# Bos taurus LIMCH1 LIM and calponin homology domains 1

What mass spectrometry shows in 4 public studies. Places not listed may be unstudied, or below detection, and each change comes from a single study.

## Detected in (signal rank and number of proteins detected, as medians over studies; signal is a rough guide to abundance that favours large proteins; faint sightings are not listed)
- arcuate nucleus [rank 1400 of 4300 (1 study)]
- testis [rank 2900 of 4400 (1 study)]
- kidney [rank 3400 of 5200 (1 study)]

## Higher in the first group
- conventional differentiation medium vs undifferentiated myoblasts in myoblast medium [primary bovine myoblast lines derived from skeletal muscle and expanded in culture]: 2.2x (n=2)